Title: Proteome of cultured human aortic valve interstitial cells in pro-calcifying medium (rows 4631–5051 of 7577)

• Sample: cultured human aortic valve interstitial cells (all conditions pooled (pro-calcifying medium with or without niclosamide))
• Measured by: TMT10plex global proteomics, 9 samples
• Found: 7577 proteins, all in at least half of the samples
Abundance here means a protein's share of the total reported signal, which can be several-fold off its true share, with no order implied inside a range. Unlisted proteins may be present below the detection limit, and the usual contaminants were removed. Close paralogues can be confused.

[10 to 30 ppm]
gene_name	protein
ADCY6	Adenylate cyclase type 6
ADGRA3	Adhesion G protein-coupled receptor A3
AHCYL2	Adenosylhomocysteinase 3
ANOS1	Anosmin-1
APIP	Methylthioribulose-1-phosphate dehydratase
ARHGEF10	Rho guanine nucleotide exchange factor 10
ARHGEF37	Rho guanine nucleotide exchange factor 37
ATE1	Arginyl-tRNA--protein transferase 1
ATP10D	Phospholipid-transporting ATPase VD
AVEN	Cell death regulator Aven
B4GALT5/B4GALT6	Beta-1,4-galactosyltransferase 5
BLOC1S2	Biogenesis of lysosome-related organelles complex 1 subunit 2
BOK	Bcl-2-related ovarian killer protein
BTD	Biotinidase
CACFD1	Calcium channel flower homolog
CASKIN2	Caskin-2
CBX6	Chromobox protein homolog 6
CCDC144CP	Putative coiled-coil domain-containing protein 144C
CCDC167	Coiled-coil domain-containing protein 167
CDCP1	CUB domain-containing protein 1
CEBPB	CCAAT/enhancer-binding protein beta
CEP350	Centrosome-associated protein 350
CHPF	Chondroitin sulfate synthase 2
COASY	Bifunctional coenzyme A synthase
COG3	Conserved oligomeric Golgi complex subunit 3
CORO7	Coronin-7
CTBP2	C-terminal-binding protein 2
DCBLD2	Discoidin, CUB and LCCL domain-containing protein 2
DENND10/DENND10P1	DENN domain-containing protein 10
DICER1	Endoribonuclease Dicer
DIP2C	Disco-interacting protein 2 homolog C
DMAC2	Distal membrane-arm assembly complex protein 2
DNAJC9	DnaJ homolog subfamily C member 9
DYNC2I2	Cytoplasmic dynein 2 intermediate chain 2
ELAPOR2	Endosome/lysosome-associated apoptosis and autophagy regulator family member 2
ERI3	ERI1 exoribonuclease 3
FCHSD1	F-BAR and double SH3 domains protein 1
FKBP1A	Peptidyl-prolyl cis-trans isomerase FKBP1A
GDF6	Growth/differentiation factor 6
GLE1	mRNA export factor GLE1
GOLT1B	Vesicle transport protein GOT1B
GPATCH4	G patch domain-containing protein 4
HLA-E	HLA class I histocompatibility antigen, alpha chain E
HSPB6	Heat shock protein beta-6
IFIT5	Interferon-induced protein with tetratricopeptide repeats 5
JUN	Transcription factor Jun
KDELR3	ER lumen protein-retaining receptor 3
KLHL22	Kelch-like protein 22
LDAH	Lipid droplet-associated hydrolase
LIN7A	Protein lin-7 homolog A
LRRC57	Leucine-rich repeat-containing protein 57
MAD2L1	Mitotic spindle assembly checkpoint protein MAD2A
MCM5	DNA replication licensing factor MCM5
METTL8	tRNA N(3)-cytidine methyltransferase METTL8, mitochondrial
MLLT1	Protein ENL
MNAT1	CDK-activating kinase assembly factor MAT1
NAGPA	N-acetylglucosamine-1-phosphodiester alpha-N-acetylglucosaminidase
NBR1	Next to BRCA1 gene 1 protein
NCK2	Cytoplasmic protein NCK2
NCOR1	Nuclear receptor corepressor 1
NEGR1	Neuronal growth regulator 1
NHS	Actin remodeling regulator NHS
OTUD4	OTU domain-containing protein 4
OXR1	Oxidation resistance protein 1
PAK4	Serine/threonine-protein kinase PAK 4
PITHD1	PITH domain-containing protein 1
PLIN2	Perilipin-2
POLD1	DNA polymerase delta catalytic subunit
PPIE	Peptidyl-prolyl cis-trans isomerase E
PPP1R13L	RelA-associated inhibitor
PPP6R1	Serine/threonine-protein phosphatase 6 regulatory subunit 1
PRRX1	Paired mesoderm homeobox protein 1
PTBP3	Polypyrimidine tract-binding protein 3
PTPN9	Tyrosine-protein phosphatase non-receptor type 9
PTRH1	Peptidyl-tRNA hydrolase
RAB27A	Ras-related protein Rab-27A
RAB6D/RAB6C	Ras-related protein Rab-6D
RIC8B	Chaperone Ric-8B
RIOK3	Serine/threonine-protein kinase RIO3
RNF185	E3 ubiquitin-protein ligase RNF185
SEPTIN4	Septin-4
SEPTIN5	Septin-5
SETDB1	Histone-lysine N-methyltransferase SETDB1
SHOC2	Leucine-rich repeat protein SHOC-2
SIN3B	Paired amphipathic helix protein Sin3b
SLC39A13	Zinc transporter ZIP13
SLC41A3	Solute carrier family 41 member 3
SNX13	Sorting nexin-13
SNX25	Sorting nexin-25
SPTY2D1	Protein SPT2 homolog
SREBF1	Sterol regulatory element-binding protein 1
SVEP1	Sushi, von Willebrand factor type A, EGF and pentraxin domain-containing protein 1
TBC1D20	TBC1 domain family member 20
TGFBRAP1	Transforming growth factor-beta receptor-associated protein 1
TMCC1	Transmembrane and coiled-coil domains protein 1
TMEM135	Transmembrane protein 135
TNFRSF10B	Tumor necrosis factor receptor superfamily member 10B
TNPO2	Transportin-2
TOP3B	DNA topoisomerase 3-beta-1
TPST2	Protein-tyrosine sulfotransferase 2
TRAPPC5	Trafficking protein particle complex subunit 5
TRIR	Telomerase RNA component interacting RNase
TULP3	Tubby-related protein 3
TYK2	Non-receptor tyrosine-protein kinase TYK2
WWP2	NEDD4-like E3 ubiquitin-protein ligase WWP2
ZNF616	Zinc finger protein 616

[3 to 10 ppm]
gene	protein
AARSD1	Alanyl-tRNA editing protein Aarsd1
ABCA9	ATP-binding cassette sub-family A member 9
ABCD4	Lysosomal cobalamin transporter ABCD4
ABRAXAS1	BRCA1-A complex subunit Abraxas 1
ABRAXAS2	BRISC complex subunit Abraxas 2
ACVR1	Activin receptor type-1
ADAM12	Disintegrin and metalloproteinase domain-containing protein 12
AFG1L	AFG1-like ATPase
AGO3	Protein argonaute-3
AKAP11	A-kinase anchor protein 11
ALAS1	5-aminolevulinate synthase, non-specific, mitochondrial
ALDH1A1	Aldehyde dehydrogenase 1A1
ALDH3B1	Aldehyde dehydrogenase family 3 member B1
AMOTL1	Angiomotin-like protein 1
AP1S1	AP-1 complex subunit sigma-1A
ARHGAP22	Rho GTPase-activating protein 22
ARMC1	Armadillo repeat-containing protein 1
ASF1A/ASF1B	Histone chaperone ASF1A
ATG2B	Autophagy-related protein 2 homolog B
ATP13A2	Polyamine-transporting ATPase 13A2
ATP8B2	Phospholipid-transporting ATPase ID
ATXN3	Ataxin-3
AXL	Tyrosine-protein kinase receptor UFO
B4GALT4	Beta-1,4-galactosyltransferase 4
BAZ1A	Bromodomain adjacent to zinc finger domain protein 1A
BBX	HMG box transcription factor BBX
BLOC1S4	Biogenesis of lysosome-related organelles complex 1 subunit 4
BNC2	Zinc finger protein basonuclin-2
BNIP3L	BCL2/adenovirus E1B 19 kDa protein-interacting protein 3-like
BOLA1	BolA-like protein 1
BRD4	Bromodomain-containing protein 4
C1RL	Complement C1r subcomponent-like protein
C2orf49	Ashwin
C6orf89	Bombesin receptor-activated protein C6orf89
C9orf78	Splicing factor C9orf78
CABLES1	CDK5 and ABL1 enzyme substrate 1
CALHM2	Calcium homeostasis modulator protein 2
CAPRIN2	Caprin-2
CBFB	Core-binding factor subunit beta
CBLL1	E3 ubiquitin-protein ligase Hakai
CBX8	Chromobox protein homolog 8
CDK4	Cyclin-dependent kinase 4
CDR2L	Cerebellar degeneration-related protein 2-like
CENPV	Centromere protein V
CGAS	Cyclic GMP-AMP synthase
CHUK	Inhibitor of nuclear factor kappa-B kinase subunit alpha
CLNS1A	Methylosome subunit pICln
CLUAP1	Clusterin-associated protein 1
CNOT10	CCR4-NOT transcription complex subunit 10
COL4A1	Collagen alpha-1(IV) chain
COMMD5	COMM domain-containing protein 5
COMTD1	Catechol O-methyltransferase domain-containing protein 1
CRYBG1	Beta/gamma crystallin domain-containing protein 1
CTSS	Cathepsin S
CWC27	Spliceosome-associated protein CWC27 homolog
CXADR	Coxsackievirus and adenovirus receptor
CZIB	CXXC motif containing zinc binding protein
DEGS1	Sphingolipid delta(4)-desaturase DES1
DHX33	ATP-dependent RNA helicase DHX33
DHX58	ATP-dependent RNA helicase DHX58
DKK1	Dickkopf-related protein 1
DKK3	Dickkopf-related protein 3
DMAC2L	ATP synthase subunit s, mitochondrial
DOCK9	Dedicator of cytokinesis protein 9
DPCD	Protein DPCD
DPY19L3	Protein C-mannosyl-transferase DPY19L3
DPYD	Dihydropyrimidine dehydrogenase [NADP(+)]
DSC2	Desmocollin-2
DVL2	Segment polarity protein dishevelled homolog DVL-2
E2F4	Transcription factor E2F4
EIF2D	Eukaryotic translation initiation factor 2D
EIF4ENIF1	Eukaryotic translation initiation factor 4E transporter
ELP3	Elongator complex protein 3
EMG1	Ribosomal RNA small subunit methyltransferase NEP1
ENY2	Transcription and mRNA export factor ENY2
EPPK1	Epiplakin
EPS8L2	Epidermal growth factor receptor kinase substrate 8-like protein 2
EXT1	Exostosin-1
FCF1	rRNA-processing protein FCF1 homolog
FGFR1/FGFR3	Fibroblast growth factor receptor 1
FIG4	Polyphosphoinositide phosphatase
FMNL3	Formin-like protein 3
FRMD4A	FERM domain-containing protein 4A
FYN	Tyrosine-protein kinase Fyn
FZD6	Frizzled-6
GAB1	GRB2-associated-binding protein 1
GALK2	N-acetylgalactosamine kinase
GALNT11	Polypeptide N-acetylgalactosaminyltransferase 11
GCSH	Glycine cleavage system H protein, mitochondrial
GEMIN4	Gem-associated protein 4
GMPR	GMP reductase 1
GPAM	Glycerol-3-phosphate acyltransferase 1, mitochondrial
GPATCH8	G patch domain-containing protein 8
GPC4	Glypican-4
GRAMD1A	Protein Aster-A
GTF3C4	General transcription factor 3C polypeptide 4
GTPBP10	GTP-binding protein 10
HDAC4	Histone deacetylase 4
HDAC7	Histone deacetylase 7
HGFAC	Hepatocyte growth factor activator serine protease
HLA-F	HLA class I histocompatibility antigen, alpha chain F
HLCS	Biotin--protein ligase
HPRT1	Hypoxanthine-guanine phosphoribosyltransferase
HPS3	BLOC-2 complex member HPS3
IFT20	Intraflagellar transport protein 20 homolog
IFT27	Intraflagellar transport protein 27 homolog
IFT70A	Intraflagellar transport protein 70A
IFT74	Intraflagellar transport protein 74 homolog
IP6K1	Inositol hexakisphosphate kinase 1
IPO13	Importin-13
ITPA	Inosine triphosphate pyrophosphatase
JAGN1	Protein jagunal homolog 1
KCNQ5	Potassium voltage-gated channel subfamily KQT member 5
KDM1B	Lysine-specific histone demethylase 2
KDM3B	Lysine-specific demethylase 3B
KIAA1549L	UPF0606 protein KIAA1549L
KIF21A	Kinesin-like protein KIF21A
KXD1	KxDL motif-containing protein 1
L2HGDH	L-2-hydroxyglutarate dehydrogenase, mitochondrial
LAMTOR5	Ragulator complex protein LAMTOR5
LCMT1	Leucine carboxyl methyltransferase 1
LDHD	Probable D-lactate dehydrogenase, mitochondrial
LETMD1	LETM1 domain-containing protein 1
LGALS9	Galectin-9
LIMS2	LIM and senescent cell antigen-like-containing domain protein 2
LMF1	Lipase maturation factor 1
LPAR1	Lysophosphatidic acid receptor 1
LPXN	Leupaxin
LRRC32	Transforming growth factor beta activator LRRC32
LTBR	Tumor necrosis factor receptor superfamily member 3
LYN	Tyrosine-protein kinase Lyn
LZTR1	Leucine-zipper-like transcriptional regulator 1
MACROD1	ADP-ribose glycohydrolase MACROD1
MADD	MAP kinase-activating death domain protein
MAP3K20	Mitogen-activated protein kinase kinase kinase 20
MAP3K7CL	MAP3K7 C-terminal-like protein
MAP4K3	Mitogen-activated protein kinase kinase kinase kinase 3
MAP9	Microtubule-associated protein 9
MAPK7	Mitogen-activated protein kinase 7
MARS2	Methionine--tRNA ligase, mitochondrial
MAST3	Microtubule-associated serine/threonine-protein kinase 3
MBOAT2	Membrane-bound glycerophospholipid O-acyltransferase 2
MCTP2	Multiple C2 and transmembrane domain-containing protein 2
MDGA1	MAM domain-containing glycosylphosphatidylinositol anchor protein 1
MED24	Mediator of RNA polymerase II transcription subunit 24
MEGF9	Multiple epidermal growth factor-like domains protein 9
MEMO1	Protein MEMO1
MEN1	Menin
METAP1	Methionine aminopeptidase 1
MIDEAS	Mitotic deacetylase-associated SANT domain protein
MIER1	Mesoderm induction early response protein 1
MMGT1	ER membrane protein complex subunit 5
MOCOS	Molybdenum cofactor sulfurase
MRPL49	Large ribosomal subunit protein mL49
MRPS21	Small ribosomal subunit protein bS21m
MT-ATP6	ATP synthase F(0) complex subunit a
MTA3	Metastasis-associated protein MTA3
MTERF3	Transcription termination factor 3, mitochondrial
MTMR2	Phosphatidylinositol-3,5-bisphosphate 3-phosphatase MTMR2
MTMR9	Myotubularin-related protein 9
MTNAP1	Mitochondrial nucleoid-associated protein 1
MTO1	5-taurinomethyluridine-[tRNA] synthase subunit MTO1, mitochondrial
MYG1	MYG1 exonuclease
NAA16	N-alpha-acetyltransferase 16, NatA auxiliary subunit
NCBP2AS2	Protein NCBP2AS2
NCBP3	Nuclear cap-binding protein subunit 3
NCOA2	Nuclear receptor coactivator 2
NDRG3	Protein NDRG3
NECTIN3	Nectin-3
NEDD4	E3 ubiquitin-protein ligase NEDD4
NEK6	Serine/threonine-protein kinase Nek6
NEPRO	Nucleolus and neural progenitor protein
NID1	Nidogen-1
NKTR	NK-tumor recognition protein
NME6	Nucleoside diphosphate kinase 6
NOM1	Nucleolar MIF4G domain-containing protein 1
NOSIP	Nitric oxide synthase-interacting protein
NOVA1	RNA-binding protein Nova-1
NPDC1	Neural proliferation differentiation and control protein 1
NUDT16	U8 snoRNA-decapping enzyme
ORMDL1/ORMDL2	ORM1-like protein 1
OSBPL10	Oxysterol-binding protein-related protein 10
OSGEPL1	tRNA N6-adenosine threonylcarbamoyltransferase, mitochondrial
OSTF1	Osteoclast-stimulating factor 1
PAPOLA	Poly(A) polymerase alpha
PATL1	Protein PAT1 homolog 1
PCDHGB5	Protocadherin gamma-B5
PDCL	Phosducin-like protein
PDE10A	cAMP and cAMP-inhibited cGMP 3',5'-cyclic phosphodiesterase 10A
PDZRN3	E3 ubiquitin-protein ligase PDZRN3
PEX19	Peroxisomal biogenesis factor 19
PGK2	Phosphoglycerate kinase 2
PHF2	Lysine-specific demethylase PHF2
PI4K2B	Phosphatidylinositol 4-kinase type 2-beta
PIGK	GPI-anchor transamidase
PIGO	GPI ethanolamine phosphate transferase 3, catalytic subunit
PIGQ	Phosphatidylinositol N-acetylglucosaminyltransferase subunit Q
PIGU	GPI-anchor transamidase component PIGU
PIP5K1C	Phosphatidylinositol 4-phosphate 5-kinase type-1 gamma
PISD	Phosphatidylserine decarboxylase proenzyme, mitochondrial
PKD1	Polycystin-1
PKHD1L1	Fibrocystin-L
PLXDC2	Plexin domain-containing protein 2
PMM1	Phosphomannomutase 1
PNISR	Arginine/serine-rich protein PNISR
POLR2H	DNA-directed RNA polymerases I, II, and III subunit RPABC3
POLR2M	DNA-directed RNA polymerase II subunit GRINL1A
POLR3E	DNA-directed RNA polymerase III subunit RPC5
POMT1	Protein O-mannosyl-transferase 1
PPP1CC	Serine/threonine-protein phosphatase PP1-gamma catalytic subunit
PPP1R37	Protein phosphatase 1 regulatory subunit 37
PPP2CA	Serine/threonine-protein phosphatase 2A catalytic subunit alpha isoform
PQBP1	Polyglutamine-binding protein 1
PRXL2A	Peroxiredoxin-like 2A
PSMF1	Proteasome inhibitor PI31 subunit
PSMG2	Proteasome assembly chaperone 2
PTCD2	Pentatricopeptide repeat-containing protein 2, mitochondrial
PTGR3	Prostaglandin reductase 3
PTPN13	Tyrosine-protein phosphatase non-receptor type 13
PTPN14	Tyrosine-protein phosphatase non-receptor type 14
PXMP2	Peroxisomal membrane protein 2
RAB30	Ras-related protein Rab-30
RAB3D	Ras-related protein Rab-3D
RAB43	Ras-related protein Rab-43
RAP2A	Ras-related protein Rap-2a
RASA2	Ras GTPase-activating protein 2
RB1	Retinoblastoma-associated protein
RDH10	Retinol dehydrogenase 10
REEP6	Receptor expression-enhancing protein 6
RFC3	Replication factor C subunit 3
RFC5	Replication factor C subunit 5
RHBDD2	Rhomboid domain-containing protein 2
RPAP1	RNA polymerase II-associated protein 1
RPF1	Ribosome production factor 1
RPUSD4	Pseudouridylate synthase RPUSD4, mitochondrial
RSAD1	Radical S-adenosyl methionine domain-containing protein 1, mitochondrial
RWDD1	RWD domain-containing protein 1
RYBP/YAF2	RING1 and YY1-binding protein
SACS	Sacsin
SARDH	Sarcosine dehydrogenase, mitochondrial
SCRN2	Secernin-2
SDF2L1	Stromal cell-derived factor 2-like protein 1
SEC23B	Protein transport protein Sec23B
SESN3	Sestrin-3
SFXN5	Sideroflexin-5
SGMS2	Phosphatidylcholine:ceramide cholinephosphotransferase 2
SIRT5	NAD-dependent protein deacylase sirtuin-5, mitochondrial
SLC20A2	Sodium-dependent phosphate transporter 2
SLC22A23	Solute carrier family 22 member 23
SLC25A23	Mitochondrial adenyl nucleotide antiporter SLC25A23
SLC2A3/SLC2A14	Solute carrier family 2, facilitated glucose transporter member 3
SLC35D1	Nucleotide sugar transporter SLC35D1
SLC4A4	Electrogenic sodium bicarbonate cotransporter 1
SMG8	Nonsense-mediated mRNA decay factor SMG8
SMPDL3A	Cyclic GMP-AMP phosphodiesterase SMPDL3A
SNTA1	Alpha-1-syntrophin
SNX29	Sorting nexin-29
SP1	Transcription factor Sp1
SP110	Sp110 nuclear body protein
SREBF2	Sterol regulatory element-binding protein 2
SSH3	Protein phosphatase Slingshot homolog 3
SSNA1	Microtubule nucleation factor SSNA1
ST7/ST7L	Suppressor of tumorigenicity 7 protein
STAU2	Double-stranded RNA-binding protein Staufen homolog 2
STK4	Serine/threonine-protein kinase 4
STOML1	Stomatin-like protein 1
STRN3	Striatin-3
STX16	Syntaxin-16
SULT1A1/SULT1A4/SULT1A3	Sulfotransferase 1A1
SUPT4H1	Transcription elongation factor SPT4
SYNGR1	Synaptogyrin-1
TACC2	Transforming acidic coiled-coil-containing protein 2
TAPT1	Transmembrane anterior posterior transformation protein 1 homolog
TBC1D8B	TBC1 domain family member 8B
TBCC	Tubulin-specific chaperone C
TBCEL	Tubulin-specific chaperone cofactor E-like protein
THADA	tRNA (32-2'-O)-methyltransferase regulator THADA
THTPA	Thiamine-triphosphatase
TJAP1	Tight junction-associated protein 1
TMEM223	Transmembrane protein 223
TMEM243	Transmembrane protein 243
TMEM41B	Transmembrane protein 41B
TNFAIP3	Tumor necrosis factor alpha-induced protein 3
TNFRSF10D	Tumor necrosis factor receptor superfamily member 10D
TNFRSF1A	Tumor necrosis factor receptor superfamily member 1A
TRAK1	Trafficking kinesin-binding protein 1
TRIM41	E3 ubiquitin-protein ligase TRIM41
TRMT5	tRNA (guanine(37)-N(1))-methyltransferase
TRPM7	Transient receptor potential cation channel subfamily M member 7
TSEN34	tRNA-splicing endonuclease subunit Sen34
TTC4	Tetratricopeptide repeat protein 4
TUBB3	Tubulin beta-3 chain
TWF2	Twinfilin-2
TWSG1	Twisted gastrulation protein homolog 1
TXNDC9	Thioredoxin domain-containing protein 9
UBAC2	Ubiquitin-associated domain-containing protein 2
UBTD2/UBTD1	Ubiquitin domain-containing protein 2
UFC1	Ubiquitin-fold modifier-conjugating enzyme 1
URI1	Unconventional prefoldin RPB5 interactor 1
USP16	Ubiquitin carboxyl-terminal hydrolase 16
USP36	Ubiquitin carboxyl-terminal hydrolase 36
USP48	Ubiquitin carboxyl-terminal hydrolase 48
USP6NL	USP6 N-terminal-like protein
VPS8	Vacuolar protein sorting-associated protein 8 homolog
WASHC3	WASH complex subunit 3
WDR7	WD repeat-containing protein 7
WDR75	WD repeat-containing protein 75
WDTC1	WD and tetratricopeptide repeats protein 1
XPR1	Solute carrier family 53 member 1
XYLT2	Xylosyltransferase 2
ZC3H6	Zinc finger CCCH domain-containing protein 6
ZCCHC8	Zinc finger CCHC domain-containing protein 8
ZDHHC20	Palmitoyltransferase ZDHHC20
ZMYM2	Zinc finger MYM-type protein 2
ZNF512	Zinc finger protein 512